Stt3B (Dolichyl-diphosphooligosaccharide--protein glycotransferase) in Drosophila melanogaster

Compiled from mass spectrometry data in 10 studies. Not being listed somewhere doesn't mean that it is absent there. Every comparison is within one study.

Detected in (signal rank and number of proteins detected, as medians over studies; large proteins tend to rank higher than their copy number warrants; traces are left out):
  flight muscle — #520 of 2200 (1 study)
  midgut — #590 of 1400 (1 study)
  prepupa — #1700 of 6900 (1 study)
  larva — #1600 of 5100 (2 studies, 1500 to 1700)
  testis — #2100 of 5700 (1 study)
  head — #2100 of 5100 (2 studies, 1800 to 2400)

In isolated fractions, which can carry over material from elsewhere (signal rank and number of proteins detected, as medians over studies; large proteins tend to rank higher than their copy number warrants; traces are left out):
  Kc167 cells, nucleus — #460 of 3600 (1 study)

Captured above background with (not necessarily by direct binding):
  Golgi Mgat2-TurboID vs cytosolic V5-TurboID labeling — NeutrAvidin pull-downs of biotinylated proteins from fat body of Drosophila melanogaster larvae 6 h after wing imaginal disc ablation — 5.6x (n=3)
  ER BirA*G3-ER vs cytosolic V5-TurboID labeling — NeutrAvidin pull-downs of biotinylated proteins from fat body of Drosophila melanogaster larvae 6 h after wing imaginal disc ablation — 8.2x (n=3)
  Golgi Mgat2-TurboID vs lacZ without TurboID — NeutrAvidin pull-downs of biotinylated proteins from fat body of Drosophila melanogaster larvae 6 h after wing imaginal disc ablation — 3.6x (n=3)
  Golgi Mgat2-TurboID vs cytosolic V5-TurboID labeling — NeutrAvidin pull-downs of biotinylated proteins from fat body of Drosophila melanogaster larvae 0 h after wing imaginal disc ablation — 4.8x (n=3); this study has 4 more such comparisons

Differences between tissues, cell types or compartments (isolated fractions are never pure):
  jump muscle vs flight muscle — Drosophila melanogaster — 1.7x higher (n=2)